**Plasmodium falciparum PF3D7_1249300 (Protein phosphatase PPM4, putative)**

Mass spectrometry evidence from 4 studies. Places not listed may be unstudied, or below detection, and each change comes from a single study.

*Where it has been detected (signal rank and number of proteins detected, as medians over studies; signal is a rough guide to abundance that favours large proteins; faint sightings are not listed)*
* gametocytes: rank 940 of 4300 (1 study)
* cultured cells: rank 1700 of 3800 (2 studies)
* asexual blood stage (Plasmodium falciparum with Homo sapiens): rank 2200 of 5900 (1 study)

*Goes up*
* GID2 knockout vs wild type — Plasmodium falciparum parasites in cultured human red blood cells, whole cell lysate — 1.5-fold (n=5)

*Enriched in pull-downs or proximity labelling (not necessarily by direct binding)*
* PF3D7_1451200-GFP pull-down vs control beads — GFP-trap pull-downs from nuclear extract of mixed-stage asexual Plasmodium falciparum 3D7 parasites — 3.7-fold (n=4)